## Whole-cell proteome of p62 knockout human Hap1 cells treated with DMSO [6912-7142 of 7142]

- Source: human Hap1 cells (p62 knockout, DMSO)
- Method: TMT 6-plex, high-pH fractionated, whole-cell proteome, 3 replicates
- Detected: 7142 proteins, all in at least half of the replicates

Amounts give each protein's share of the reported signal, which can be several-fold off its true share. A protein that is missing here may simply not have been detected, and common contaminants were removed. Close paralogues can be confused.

| gene | accession | abundance (ppm) | found in |
| --- | --- | --- | --- |
| TFEB | P19484 | 2.1 | 3/3 |
| CHST10 | O43529 | 2.1 | 3/3 |
| RAP2A | P10114 | 2.1 | 3/3 |
| RNFT1 | Q5M7Z0 | 2.1 | 3/3 |
| CTTNBP2 | Q8WZ74 | 2.1 | 3/3 |
| ZBTB40 | Q9NUA8 | 2.1 | 3/3 |
| TM7SF3 | Q9NS93 | 2 | 3/3 |
| B4GALNT1 | Q00973 | 2 | 3/3 |
| PCGF6 | Q9BYE7 | 2 | 3/3 |
| GINM1 | Q9NU53 | 2 | 3/3 |
| ZBTB24 | O43167 | 2 | 3/3 |
| SLC10A3/DNAH7 | P09131 | 2 | 3/3 |
| PCCA | P05165 | 2 | 3/3 |
| SSH2 | Q76I76 | 2 | 3/3 |
| PLCD3 | Q8N3E9 | 2 | 3/3 |
| SCAI | Q8N9R8 | 2 | 3/3 |
| TRIO | O75962 | 2 | 3/3 |
| RTN4RL2 | Q86UN3 | 2 | 3/3 |
| PPP1R15B | Q5SWA1 | 2 | 3/3 |
| EPC1 | Q9H2F5 | 2 | 3/3 |
| ACVR2A | P27037 | 1.9 | 3/3 |
| HSPG2 | P98160 | 1.9 | 3/3 |
| ALKBH4 | Q9NXW9 | 1.9 | 3/3 |
| COQ6 | Q9Y2Z9 | 1.9 | 3/3 |
| DENND5A | Q6IQ26 | 1.9 | 3/3 |
| FBXL17 | Q9UF56 | 1.9 | 3/3 |
| PTEN | P60484 | 1.9 | 3/3 |
| SELENON | Q9NZV5 | 1.9 | 3/3 |
| P2RX4 | Q99571 | 1.9 | 3/3 |
| ZBTB21 | Q9ULJ3 | 1.9 | 3/3 |
| SEPSECS | Q9HD40 | 1.9 | 3/3 |
| SPG11 | Q96JI7 | 1.9 | 3/3 |
| CHPF2 | Q9P2E5 | 1.9 | 3/3 |
| ASAP2 | O43150 | 1.8 | 3/3 |
| SLC35B3 | Q9H1N7 | 1.8 | 3/3 |
| IFRD1 | O00458 | 1.8 | 3/3 |
| ARHGEF39 | Q8N4T4 | 1.8 | 3/3 |
| HAPLN3 | Q96S86 | 1.8 | 3/3 |
| DCBLD2 | Q96PD2 | 1.8 | 3/3 |
| ZNF324/ZNF324B | O75467 | 1.8 | 3/3 |
| GALNT12 | Q8IXK2 | 1.8 | 3/3 |
| RAB42 | Q8N4Z0 | 1.8 | 3/3 |
| BLTP1 | Q2LD37 | 1.8 | 3/3 |
| MARK1 | Q9P0L2 | 1.8 | 3/3 |
| MTRFR | Q9H3J6 | 1.7 | 3/3 |
| SRXN1 | Q9BYN0 | 1.7 | 3/3 |
| BRF2 | Q9HAW0 | 1.7 | 3/3 |
| CACHD1 | Q5VU97 | 1.7 | 3/3 |
| FEZ2 | Q9UHY8 | 1.7 | 3/3 |
| PARS2 | Q7L3T8 | 1.6 | 3/3 |
| C4orf46 | Q504U0 | 1.6 | 3/3 |
| KANSL3 | Q9P2N6 | 1.6 | 3/3 |
| FLT4 | P35916 | 1.6 | 3/3 |
| B3GALNT2 | Q8NCR0 | 1.6 | 3/3 |
| ACSF3 | Q4G176 | 1.6 | 3/3 |
| PPOX | P50336 | 1.6 | 3/3 |
| LAPTM4B | Q86VI4 | 1.6 | 3/3 |
| PDGFRA | P16234 | 1.6 | 3/3 |
| PCYOX1L | Q8NBM8 | 1.6 | 3/3 |
| ETAA1 | Q9NY74 | 1.6 | 3/3 |
| ZNF574 | Q6ZN55 | 1.6 | 3/3 |
| SYDE1 | Q6ZW31 | 1.6 | 3/3 |
| CARD19 | Q96LW7 | 1.6 | 3/3 |
| ZNF629 | Q9UEG4 | 1.6 | 3/3 |
| KIAA1958 | Q8N8K9 | 1.6 | 3/3 |
| RPUSD4 | Q96CM3 | 1.6 | 3/3 |
| SYN2 | Q92777 | 1.6 | 3/3 |
| FBLN1 | P23142 | 1.6 | 3/3 |
| FUT4 | P22083 | 1.6 | 3/3 |
| TUFT1 | Q9NNX1 | 1.6 | 3/3 |
| CHST7 | Q9NS84 | 1.6 | 3/3 |
| DCAF15 | Q66K64 | 1.5 | 3/3 |
| ALMS1 | Q8TCU4 | 1.5 | 3/3 |
| MCM8 | Q9UJA3 | 1.5 | 3/3 |
| EYA4 | O95677 | 1.5 | 3/3 |
| CAMSAP3 | Q9P1Y5 | 1.5 | 3/3 |
| MAGED4 | Q96JG8 | 1.5 | 3/3 |
| NEXN | Q0ZGT2 | 1.5 | 3/3 |
| PER1 | O15534 | 1.5 | 3/3 |
| MAP4K2 | Q12851 | 1.5 | 3/3 |
| PIK3CB | P42338 | 1.5 | 3/3 |
| AGFG2 | O95081 | 1.5 | 3/3 |
| LIN37 | Q96GY3 | 1.5 | 3/3 |
| DCBLD1 | Q8N8Z6 | 1.4 | 3/3 |
| SGO1 | Q5FBB7 | 1.4 | 3/3 |
| TRIM11 | Q96F44 | 1.4 | 3/3 |
| GRTP1 | Q5TC63 | 1.4 | 3/3 |
| SNTA1 | Q13424 | 1.4 | 3/3 |
| WDSUB1 | Q8N9V3 | 1.4 | 3/3 |
| EXOC6B | Q9Y2D4 | 1.4 | 3/3 |
| KLHL12 | Q53G59 | 1.4 | 3/3 |
| PRDM15 | P57071 | 1.4 | 3/3 |
| ADIPOR1 | Q96A54 | 1.4 | 3/3 |
| PLEKHG4B | Q96PX9 | 1.4 | 3/3 |
| RADX | Q6NSI4 | 1.4 | 3/3 |
| ALKBH6 | Q3KRA9 | 1.4 | 3/3 |
| TMEM51 | Q9NW97 | 1.4 | 3/3 |
| TROAP | Q12815 | 1.4 | 3/3 |
| PRPF40B | Q6NWY9 | 1.4 | 3/3 |
| ABCC10 | Q5T3U5 | 1.4 | 3/3 |
| ZNF417 | Q8TAU3 | 1.3 | 3/3 |
| UBXN2B | Q14CS0 | 1.3 | 3/3 |
| LIX1L | Q8IVB5 | 1.3 | 3/3 |
| VPS54 | Q9P1Q0 | 1.3 | 3/3 |
| INO80D | Q53TQ3 | 1.3 | 3/3 |
| LARP6 | Q9BRS8 | 1.3 | 3/3 |
| FEM1A | Q9BSK4 | 1.3 | 3/3 |
| TMEM129 | A0AVI4 | 1.3 | 3/3 |
| CNTLN | Q9NXG0 | 1.2 | 3/3 |
| NBEAL2 | Q6ZNJ1 | 1.2 | 3/3 |
| EPHA3 | P29320 | 1.2 | 3/3 |
| PLSCR3 | Q9NRY6 | 1.2 | 3/3 |
| MTFMT | Q96DP5 | 1.2 | 3/3 |
| MBTD1 | Q05BQ5 | 1.2 | 3/3 |
| ASXL2 | Q76L83 | 1.2 | 3/3 |
| LRP4 | O75096 | 1.2 | 3/3 |
| MTG2 | Q9H4K7 | 1.2 | 3/3 |
| KPTN | Q9Y664 | 1.2 | 3/3 |
| TNFAIP2 | Q03169 | 1.2 | 3/3 |
| CNTRL | Q7Z7A1 | 1.2 | 3/3 |
| PLEKHO2 | Q8TD55 | 1.2 | 3/3 |
| DPH2 | Q9BQC3 | 1.2 | 3/3 |
| TLX1/TLX2/TLX3 | P31314 | 1.1 | 3/3 |
| CCDC92 | Q53HC0 | 1.1 | 3/3 |
| PDP1 | Q9P0J1 | 1.1 | 3/3 |
| METTL15/METTL15P1 | A6NJ78 | 1.1 | 3/3 |
| PLPP6 | Q8IY26 | 1.1 | 3/3 |
| FAM118A | Q9NWS6 | 1.1 | 3/3 |
| DCLK2 | Q8N568 | 1.1 | 3/3 |
| POFUT2 | Q9Y2G5 | 1.1 | 3/3 |
| AEBP2 | Q6ZN18 | 1.1 | 3/3 |
| FANCE | Q9HB96 | 1.1 | 3/3 |
| ABHD17A | Q96GS6 | 1.1 | 3/3 |
| NCOA1 | Q15788 | 1.1 | 3/3 |
| SHOX2/SHOX | O60902 | 1 | 3/3 |
| SAMD8 | Q96LT4 | 1 | 3/3 |
| NDUFAF6 | Q330K2 | 1 | 3/3 |
| GEMIN7 | Q9H840 | 1 | 3/3 |
| TMBIM6 | P55061 | 1 | 3/3 |
| PNMA6A | P0CW24 | 1 | 3/3 |
| SOX12 | O15370 | 1 | 3/3 |
| FANCA | O15360 | 1 | 3/3 |
| HSF2 | Q03933 | 1 | 3/3 |
| MTHFR | P42898 | 1 | 3/3 |
| KCTD2 | Q14681 | 0.99 | 3/3 |
| DYNC2I1 | Q8WVS4 | 0.99 | 3/3 |
| FOXA1 | P55317 | 0.98 | 3/3 |
| ADGRV1 | Q8WXG9 | 0.98 | 3/3 |
| CEP250 | Q9BV73 | 0.97 | 3/3 |
| B4GALT4 | O60513 | 0.95 | 3/3 |
| UBE2L6 | O14933 | 0.92 | 3/3 |
| KLHDC10 | Q6PID8 | 0.92 | 3/3 |
| NFKBIE | O00221 | 0.92 | 3/3 |
| TINF2 | Q9BSI4 | 0.91 | 3/3 |
| PACS2 | Q86VP3 | 0.91 | 3/3 |
| FREM2 | Q5SZK8 | 0.9 | 3/3 |
| PEX26 | Q7Z412 | 0.9 | 3/3 |
| IKBKB | O14920 | 0.9 | 3/3 |
| FBH1 | Q8NFZ0 | 0.9 | 3/3 |
| EXT1 | Q16394 | 0.89 | 3/3 |
| MEGF8 | Q7Z7M0 | 0.88 | 3/3 |
| CELSR2 | Q9HCU4 | 0.88 | 3/3 |
| LRP8 | Q14114 | 0.87 | 3/3 |
| MADD | Q8WXG6 | 0.87 | 3/3 |
| FAM120B | Q96EK7 | 0.86 | 3/3 |
| ITGA9 | Q13797 | 0.86 | 3/3 |
| RC3H1 | Q5TC82 | 0.85 | 3/3 |
| MPPE1 | Q53F39 | 0.84 | 3/3 |
| MRPL52 | Q86TS9 | 0.84 | 3/3 |
| PEX1 | O43933 | 0.83 | 3/3 |
| CLIP2 | Q9UDT6 | 0.81 | 3/3 |
| NEU1 | Q99519 | 0.81 | 3/3 |
| KLHL7 | Q8IXQ5 | 0.8 | 3/3 |
| SLC36A1 | Q7Z2H8 | 0.78 | 3/3 |
| GCA | P28676 | 0.77 | 3/3 |
| FBXL2 | Q9UKC9 | 0.75 | 3/3 |
| FMNL3 | Q8IVF7 | 0.74 | 3/3 |
| KHNYN | O15037 | 0.73 | 3/3 |
| TMOD2 | Q9NZR1 | 0.73 | 3/3 |
| KCTD12/KCTD16 | Q96CX2 | 0.68 | 3/3 |
| USF2 | Q15853 | 0.68 | 3/3 |
| HLCS | P50747 | 0.68 | 3/3 |
| MFSD12 | Q6NUT3 | 0.66 | 3/3 |
| MANBA | O00462 | 0.66 | 3/3 |
| STON1 | Q9Y6Q2 | 0.64 | 3/3 |
| VWA8 | A3KMH1 | 0.64 | 3/3 |
| RPGRIP1L | Q68CZ1 | 0.64 | 3/3 |
| AMOTL1 | Q8IY63 | 0.62 | 3/3 |
| ZNF235 | Q14590 | 0.62 | 3/3 |
| TSPYL1 | Q9H0U9 | 0.61 | 3/3 |
| MAST2 | Q6P0Q8 | 0.6 | 3/3 |
| MPP7 | Q5T2T1 | 0.6 | 3/3 |
| KMT5C | Q86Y97 | 0.59 | 3/3 |
| UTF1 | Q5T230 | 0.59 | 3/3 |
| GALT | P07902 | 0.57 | 3/3 |
| GPSM2 | P81274 | 0.57 | 3/3 |
| BRWD1 | Q9NSI6 | 0.57 | 3/3 |
| ZNF445 | P59923 | 0.54 | 3/3 |
| AP5B1 | Q2VPB7 | 0.53 | 3/3 |
| STARD4 | Q96DR4 | 0.52 | 3/3 |
| SCNM1 | Q9BWG6 | 0.52 | 3/3 |
| PORCN | Q9H237 | 0.52 | 3/3 |
| NMT2 | O60551 | 0.48 | 3/3 |
| CRYBG3 | Q68DQ2 | 0.48 | 3/3 |
| CSNK1G2 | P78368 | 0.48 | 3/3 |
| PAN2 | Q504Q3 | 0.46 | 3/3 |
| ESCO2 | Q56NI9 | 0.45 | 3/3 |
| ELOVL7 | A1L3X0 | 0.44 | 3/3 |
| RMI2 | Q96E14 | 0.43 | 3/3 |
| TOP3B | O95985 | 0.4 | 3/3 |
| GZF1 | Q9H116 | 0.39 | 3/3 |
| FAM117B | Q6P1L5 | 0.39 | 3/3 |
| SDHAF2 | Q9NX18 | 0.38 | 3/3 |
| AMDHD2 | Q9Y303 | 0.38 | 3/3 |
| SPA17 | Q15506 | 0.37 | 3/3 |
| KATNAL1 | Q9BW62 | 0.33 | 3/3 |
| SGSH | P51688 | 0.33 | 3/3 |
| FARS2 | O95363 | 0.32 | 3/3 |
| TNIK | Q9UKE5 | 0.31 | 3/3 |
| ACTR5 | Q9H9F9 | 0.29 | 3/3 |
| TGFBRAP1 | Q8WUH2 | 0.29 | 3/3 |
| ARHGEF16 | Q5VV41 | 0.28 | 3/3 |
| LTO1 | Q8WV07 | 0.27 | 3/3 |
| RFNG | Q9Y644 | 0.22 | 3/3 |
| CPTP | Q5TA50 | 0.21 | 3/3 |
| PHLPP1 | O60346 | 0.16 | 3/3 |
| LMX1B | O60663 | 0.14 | 3/3 |
| ALAS1 | P13196 | 0.1 | 3/3 |
| CDAN1 | Q8IWY9 | 0.066 | 3/3 |
| RTEL1 | Q9NZ71 | 0.057 | 3/3 |
| NDFIP2 | Q9NV92 | 0.031 | 2/3 |